# ARHGDIA (Rho GDP-dissociation inhibitor 1) in Homo sapiens [P52565] (entries 1 to 283 of 1419)

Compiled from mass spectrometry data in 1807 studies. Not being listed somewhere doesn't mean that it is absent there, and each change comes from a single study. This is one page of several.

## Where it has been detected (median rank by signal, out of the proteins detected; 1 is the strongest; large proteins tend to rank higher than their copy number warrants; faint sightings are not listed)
SU-DIPGXIII cells; #15 of 2600 (1 study)
IMR-90 cells; #45 of 7500 (1 study)
2-cell embryo; #45 of 6100 (1 study)
LPS141 cells; #48 of 6600 (1 study)
blastocyst; #47 of 5800 (1 study)
NLF cells; #38 of 3600 (1 study)
germinal vesicle oocytes; #50 of 6000 (1 study)
SK-MEL-239 cells; #45 of 4700 (1 study)
CD4+ CAR-T cells; #47 of 5100 (1 study)
CD8+ T cell clones; #36 of 2800 (1 study)
bone marrow stromal stem cells; #47 of 3700 (1 study)
BE(2)-C cells; #58 of 5400 (2 studies, 56 to 60)
SNU-387 cells; #64 of 6300 (2 studies, 46 to 82)
microglia; #74 of 7200 (1 study)
MFM223 and MDA-MB-231 cells; #77 of 6900 (1 study)
LX-2 cells; #83 of 7300 (2 studies, 54 to 110)
OPM-2 cells; #90 of 8100 (1 study)
HMEC-1 cells; #58 of 3300 (1 study)
SW1990 cells; #85 of 7000 (1 study)
intermediate monocytes; #67 of 4100 (1 study)
SH-SY5Y cells; #88 of 7100 (16 studies, middle half 50 to 220)
lung microvascular endothelial cells; #71 of 4600 (1 study)
cardiac endothelial cells; #99 of 8400 (1 study)
cultured adipocytes; #86 of 6000 (1 study)
lung endothelial cells; #100 of 8500 (1 study)
MEG-01 cells; #96 of 7300 (2 studies, 86 to 110)
perirhinal cortex; #83 of 4900 (1 study)
spleen; #70 of 3200 (1 study)
HGEK-16 gingival keratinocytes (Homo sapiens with Aggregatibacter aphrophilus); #71 of 3300 (1 study)
NBL-S cells; #77 of 3900 (1 study)
T cells; #76 of 3700 (7 studies, 43 to 340)
liver metastasis; #100 of 7000 (1 study)
endothelial colony forming cells; #120 of 8300 (1 study)
pericytes (Homo sapiens with Severe acute respiratory syndrome coronavirus 2); #100 of 6500 (1 study)
bronchial epithelial cells (Homo sapiens with Severe acute respiratory syndrome coronavirus 2); #96 of 5400 (1 study)
pericytes (Homo sapiens with Human immunodeficiency virus 1 with Severe acute respiratory syndrome coronavirus 2); #110 of 6500 (1 study)
SK-N-BE(2)-C cells; #93 of 4700 (1 study)
HEK293 Flp-In cells; #130 of 8400 (1 study)
kidney endothelial cells; #130 of 8500 (1 study)
bone marrow mesenchymal progenitor cells; #81 of 3500 (1 study)
trophectoderm stem cells; #76 of 3000 (1 study)
HGEK-16 gingival keratinocytes; #77 of 3100 (1 study)
double-positive cells; #110 of 5800 (1 study)
liver endothelial cells; #130 of 8400 (1 study)
HMy2.C1R cells; #120 of 7700 (1 study)
gingival fibroblasts (Homo sapiens with Human alphaherpesvirus 1); #100 of 5200 (1 study)
blood outgrowth endothelial cells; #130 of 8300 (1 study)
KM12L4a cells; #110 of 5600 (1 study)
dental pulp stem cells; #95 of 4400 (1 study)
bronchial epithelial cells (Homo sapiens with Severe acute respiratory syndrome-related coronavirus); #110 of 5400 (1 study)
KM12C cells; #120 of 6800 (1 study)
brain endothelial cells; #140 of 8500 (1 study)
cytotrophoblast progenitor cells; #82 of 2900 (1 study)
A375R cells; #120 of 5600 (1 study)
CA1 region of hippocampus; #110 of 5300 (1 study)
HGEK-16 gingival keratinocytes (Homo sapiens with Aggregatibacter aphrophilus with Aggregatibacter actinomycetemcomitans); #89 of 3300 (1 study)
HFE cells; #64 of 1700 (1 study)
SaOS-2 cells; #130 of 7000 (1 study)
MUTZ-3 cells; #100 of 4200 (1 study)
metastatic pancreatic ductal adenocarcinoma tumor; #130 of 7000 (1 study)
SK-MEL-2 cells; #130 of 6600 (1 study)
SW620 cells; #120 of 5000 (6 studies, 54 to 400)
Ewing sarcoma cells; #140 of 7300 (1 study)
CD8+ CAR-T cells; #130 of 6400 (1 study)
pericytes; #130 of 6500 (1 study)
SNU-475 cells; #53 of 1000 (1 study)
HepAD38 cells; #110 of 4400 (1 study)
olfactory neuroepithelial cells; #90 of 2900 (1 study)
memory T cells; #120 of 5500 (1 study)
neuroepithelial stem cells; #98 of 3200 (1 study)
entorhinal cortex; #120 of 4800 (1 study)
LP-1 cells; #160 of 8100 (1 study)
HUVEC-CS cells; #140 of 5900 (1 study)
meibomian gland carcinoma cells; #110 of 3800 (1 study)
cardiac fibroblasts; #100 of 3200 (2 studies, 97 to 100)
myoblasts (Homo sapiens with Zika virus); #100 of 3300 (1 study)
hCMEC/D3 cells; #130 of 5500 (2 studies, 130 to 140)
OMM2.5 cells; #110 of 3400 (1 study)
tumor interstitial fluid; #68 of 1400 (2 studies, 58 to 79)
pancreatic cancer cells; #150 of 6300 (3 studies, 46 to 1800)
1321N1 cells; #190 of 11000 (1 study)
HT-1080 cells; #130 of 5000 (5 studies, 94 to 960)
oral squamous cell carcinoma; #130 of 4600 (1 study)
HGEK-16 gingival keratinocytes (Homo sapiens with Aggregatibacter actinomycetemcomitans); #110 of 3300 (1 study)
SK-MEL-147 cells; #170 of 8000 (1 study)
aortic endothelial cells; #150 of 6100 (2 studies, 130 to 170)
Mono-Mac-6 cells; #150 of 6000 (1 study)
melanoma; #160 of 7300 (3 studies, 82 to 610)
KM12SM cells; #160 of 6700 (1 study)
NCI-H2030 cells; #150 of 5600 (2 studies, 79 to 220)
LGG275 astrocytoma cells; #140 of 5300 (1 study)
intestinal organoid monolayers (Homo sapiens with microbial community); #160 of 6300 (1 study)
neurons; #150 of 5800 (1 study)
placenta barrier model; #170 of 7000 (1 study)
BJ-5ta cells; #160 of 6400 (1 study)
hTERT-BJ-5ta fibroblasts; #97 of 2300 (1 study)
MNT-1 cells; #150 of 5800 (2 studies, 120 to 190)
mammary epithelial and breast cancer cell lines; #130 of 4300 (1 study)
Ramos cells; #140 of 4500 (5 studies, 72 to 320)
pancreatic cancer cell lines; #120 of 3500 (1 study)
colon cancer cells; #160 of 6100 (1 study)
myoblasts; #110 of 2700 (2 studies)
differentiated SH-SY5Y cells; #75 of 1300 (1 study)
alveolar type 2 epithelial cells; #100 of 2600 (1 study)
glioblastoma tumor; #120 of 3100 (1 study)
brainstem; #130 of 4000 (1 study)
myotubes; #100 of 2500 (3 studies, 85 to 490)
BT-474 cells; #160 of 5800 (4 studies, 70 to 1500)
mature monocyte-derived dendritic cells; #130 of 3800 (1 study)
TT cells; #190 of 8100 (1 study)
Merkel cell carcinoma xenograft tumor (Homo sapiens with Mus musculus); #220 of 11000 (1 study)
tonsil; #130 of 3600 (2 studies, 110 to 150)
PANC-1 and stellate cell co-culture; #100 of 2200 (1 study)
thoracic aorta; #180 of 6800 (1 study)
regulatory T cells; #120 of 3100 (1 study)
pancreatic tumor; #160 of 5100 (4 studies, 110 to 360)
dermal lymphatic endothelial cells; #150 of 4600 (1 study)
HBEC3-KT cells; #150 of 4600 (1 study)
RPTEC/TERT1 cells; #130 of 3300 (2 studies, 120 to 140)
CD3+ T cells; #120 of 3100 (1 study)
patient-derived tumoroids; #180 of 6600 (1 study)
BLM cells; #200 of 7700 (1 study)
endometrium; #140 of 4000 (1 study)
lymphoma cell lines; #220 of 9100 (1 study)
CD4+ T cells; #120 of 2700 (5 studies, 80 to 1700)
HFF-1 cells; #160 of 4700 (4 studies, 86 to 300)
naive T cells; #170 of 5400 (1 study)
high-grade glioma; #140 of 3500 (2 studies, 130 to 140)
monocyte-derived mature dendritic cells (Homo sapiens with Human alphaherpesvirus 2); #140 of 3900 (1 study)
femoral artery; #140 of 3600 (1 study)
gingiva; #88 of 1400 (1 study)
monocyte-derived mature dendritic cells; #140 of 3900 (1 study)
SK-N-SH cells (Homo sapiens with Japanese encephalitis virus); #130 of 3200 (1 study)
SK-N-SH cells (Homo sapiens with West Nile virus); #130 of 3200 (1 study)
mature monocyte-derived dendritic cells (Homo sapiens with human herpesvirus 1); #150 of 3800 (1 study)
iPSC-derived midbrain dopaminergic neurons; #200 of 6800 (2 studies, 100 to 300)
triple-negative breast cancer cells; #120 of 2300 (1 study)
KGN cells; #160 of 4100 (3 studies, 130 to 210)
adipose tissue mast cells; #130 of 3000 (1 study)
LN-18 cells; #120 of 2300 (1 study)
intrahepatic cholangiocarcinoma cell lines; #130 of 2700 (1 study)
HD-MB03 cells; #160 of 4300 (2 studies, 120 to 210)
conventional CD4+ T cells; #140 of 3000 (1 study)
limbal epithelial stem cells; #160 of 4100 (1 study)
HMC3 cells; #220 of 8100 (2 studies, 79 to 370)
umbilical vein endothelial cells; #160 of 4100 (6 studies, 94 to 390)
AC16 cells; #200 of 6500 (2 studies, 180 to 230)
HFF-1 cells (Homo sapiens with Monkeypox virus); #140 of 3000 (1 study)
IMR-32 cells; #140 of 3200 (1 study)
monocyte-derived mature dendritic cells (Homo sapiens with Human alphaherpesvirus 1); #160 of 3900 (1 study)
medulla oblongata; #140 of 2900 (1 study)
iPSC-derived astrocytes (Homo sapiens with JC polyomavirus); #220 of 7600 (1 study)
monocytes; #140 of 2900 (4 studies, 97 to 290)
ES-2 cells; #180 of 4800 (1 study)
dermal fibroblasts; #190 of 5300 (10 studies, middle half 160 to 220)
GSC456 glioblastoma stem cells; #210 of 7000 (1 study)
OCI-AML5 cells; #200 of 5900 (1 study)
SKOV3-IP1 cells; #200 of 6300 (1 study)
skin mast cells; #140 of 2900 (1 study)
trigeminal ganglion; #120 of 2300 (1 study)
MM.1S cells; #190 of 5600 (8 studies, middle half 70 to 280)
amygdala; #110 of 1700 (1 study)
NUGC cells; #120 of 2200 (1 study)
leukemic stem/progenitor cells; #230 of 7800 (1 study)
SUP-T1 cells; #140 of 2700 (2 studies, 83 to 190)
WPMY-1 cells; #140 of 3100 (1 study)
exocrine pancreas; #200 of 5800 (2 studies, 180 to 220)
patient-derived glioblastoma cells; #170 of 4100 (1 study)
melanoma tumor; #140 of 2700 (1 study)
SK-N-SH cells (Homo sapiens with Severe acute respiratory syndrome coronavirus 2); #180 of 4600 (1 study)
A431 cells; #210 of 6200 (4 studies, 97 to 2100)
articular chondrocytes; #170 of 4000 (2 studies, 120 to 210)
Flp-In 293 cells; #230 of 7700 (1 study)
dorsolateral prefrontal cortex; #140 of 2800 (1 study)
CaOV3 cells; #190 of 5000 (1 study)
iPSC-derived microglia; #180 of 4800 (4 studies, 73 to 330)
CD8+ T cells; #130 of 2400 (4 studies, 81 to 150)
SK-OV-3 cells; #170 of 3900 (5 studies, 100 to 270)
ALL-SIL cells; #150 of 3300 (1 study)
coronary artery endothelial cells; #170 of 3900 (4 studies, 140 to 590)
U-87 MG cells; #190 of 5200 (4 studies, 170 to 220)
induced regulatory T cells; #160 of 3500 (1 study)
LS180 cells; #280 of 11000 (1 study)
peripheral blood AML blasts; #200 of 5500 (1 study)
brain; #190 of 4700 (5 studies, 120 to 350)
BEAS-2B cells; #140 of 2500 (3 studies, 130 to 150)
B cells; #150 of 2900 (3 studies, 120 to 780)
dermal interstitial fluid; #99 of 1300 (1 study)
MelJuSo cells; #200 of 5000 (2 studies, 190 to 200)
anus; #140 of 2600 (1 study)
HSB-2 cells; #160 of 3300 (1 study)
ECRF24 cells; #160 of 3300 (1 study)
A549 cells (Homo sapiens with Influenza B virus); #200 of 5300 (1 study)
KG-1a cells; #220 of 6000 (1 study)
olfactory mucosa; #160 of 3300 (1 study)
SK-N-SH cells; #160 of 3300 (1 study)
QH cells; #170 of 3500 (1 study)
Hs68 cells; #96 of 1200 (1 study)
KARPAS-45 cells; #160 of 3400 (1 study)
MV4-11 cells; #230 of 6300 (6 studies, 43 to 470)
A549 cells (Homo sapiens with Severe acute respiratory syndrome coronavirus 2); #180 of 4100 (4 studies, 160 to 270)
colon mucosa; #180 of 3700 (4 studies, 160 to 230)
A375 cells; #220 of 5600 (14 studies, middle half 140 to 340)
paraganglioma; #170 of 3500 (1 study)
NIH:OVCAR-3 cells; #200 of 4900 (1 study)
keratinocytes; #180 of 4100 (6 studies, 98 to 830)
cerebral cortex; #200 of 4600 (6 studies, 93 to 490)
medulloblastoma tumor; #260 of 8300 (1 study)
substantia nigra; #170 of 3200 (4 studies, 120 to 320)
A549-ACE2 cells (Homo sapiens with Severe acute respiratory syndrome-related coronavirus); #220 of 5700 (1 study)
amnion; #140 of 2100 (1 study)
MRC-5 cells; #180 of 3500 (3 studies, 140 to 270)
MOLT-16 cells; #170 of 3400 (1 study)
CD4+CCR6+ T cells; #210 of 5000 (1 study)
skin organoid epidermis; #250 of 7100 (1 study)
JSQ-3 cells; #170 of 3300 (1 study)
SK-N-BE(2) cells; #240 of 6600 (2 studies, 170 to 320)
SW480 cells; #240 of 6500 (9 studies, middle half 210 to 470)
GAMG cells; #250 of 7000 (2 studies, 230 to 260)
MOLM-13 cells; #210 of 4800 (4 studies, 130 to 450)
mobilized peripheral blood CD34+ cells; #270 of 8300 (1 study)
iPSC-derived macrophages; #200 of 4500 (4 studies, 65 to 630)
circulating osteoprogenitor cells; #160 of 2900 (1 study)
thymus; #170 of 3100 (1 study)
OCI-AML2 cells; #220 of 5200 (2 studies, 200 to 240)
AML blasts; #230 of 5800 (2 studies, 210 to 250)
MD55A3 cells; #270 of 7700 (1 study)
HAP1 cells; #250 of 7000 (12 studies, middle half 210 to 490)
T-REx-293 cells; #260 of 7100 (2 studies, 220 to 290)
neural progenitor cells; #190 of 4000 (6 studies, 120 to 1300)
ERα-CALUX cells; #210 of 4700 (1 study)
U1 cells (Homo sapiens with Human immunodeficiency virus 1); #250 of 6400 (1 study)
osteoblasts; #260 of 7100 (1 study)
SK-HEP-1 cells; #180 of 3600 (1 study)
OCI-AML3 cells; #200 of 4300 (3 studies, 60 to 310)
skin fibroblasts; #190 of 3900 (10 studies, middle half 110 to 290)
OV81.2 cells; #260 of 7200 (1 study)
SNU-423 cells; #250 of 6600 (1 study)
pheochromocytoma cells; #190 of 3600 (1 study)
143B cells; #210 of 4500 (1 study)
PC-3 and PC-3M cells; #160 of 2600 (1 study)
MM6 cells; #240 of 5900 (1 study)
QBI-293 cells; #260 of 7000 (1 study)
anterior lens capsule; #230 of 5500 (1 study)
cholangiocytes; #270 of 7500 (1 study)
neural stem cells; #290 of 8400 (2 studies, 160 to 420)
brain organoids (Homo sapiens with Oropouche virus); #230 of 5200 (1 study)
activated CD4+ T cells; #190 of 3400 (1 study)
transplanted colon organoids; #220 of 4700 (1 study)
HCT116 cells; #230 of 5100 (34 studies, middle half 160 to 380)
A1847 cells; #220 of 4400 (1 study)
pancreatic stellate cells; #170 of 2600 (2 studies, 140 to 190)
hippocampus; #210 of 4100 (4 studies, 79 to 350)
HUVEC; #260 of 6000 (7 studies, 130 to 480)
adrenal gland; #260 of 6300 (3 studies, 160 to 770)
RCC4 cells; #260 of 6300 (1 study)
SK-BR-3 cells; #250 of 5600 (3 studies, 69 to 1400)
kidney organoids; #210 of 3800 (2 studies, 110 to 310)
mature monocyte-derived dendritic cells (Homo sapiens with human herpesvirus 2); #210 of 3800 (1 study)
Kasumi-1 cells; #230 of 4500 (3 studies, 170 to 250)
CCRF-CEM cells; #210 of 3600 (1 study)
endometrial stromal cells; #120 of 1300 (1 study)
olfactory bulb; #190 of 3000 (2 studies, 190 to 200)
U251 cells; #260 of 5400 (3 studies, 100 to 300)
head and neck squamous cell carcinoma tumor; #330 of 9200 (1 study)
Jurkat cells; #240 of 5000 (20 studies, middle half 170 to 350)
teratoma; #200 of 3400 (1 study)
aortic valve; #220 of 3800 (1 study)
CHP-212 cells; #150 of 1900 (1 study)
blood neutrophils; #200 of 3500 (10 studies, middle half 170 to 390)
peripheral blood leukocytes; #220 of 4100 (1 study)
EA.hy926 cells; #310 of 7900 (2 studies, 240 to 380)
LN-229 cells; #160 of 2000 (2 studies, 120 to 190)
H1299 cells; #300 of 7300 (3 studies, 120 to 430)
stratum corneum; #210 of 3500 (1 study)
COR-L24 cells; #320 of 8500 (1 study)
monocyte-derived dendritic cells; #160 of 2100 (1 study)
medulloblastoma; #310 of 7700 (2 studies, 250 to 370)
SW48 cells; #210 of 3400 (1 study)
SCC61 cells; #200 of 3300 (1 study)
LS174T cells; #240 of 4700 (2 studies, 200 to 290)
neuroblastoma cells; #140 of 1600 (3 studies, 48 to 170)
LOUCY cells; #220 of 3600 (1 study)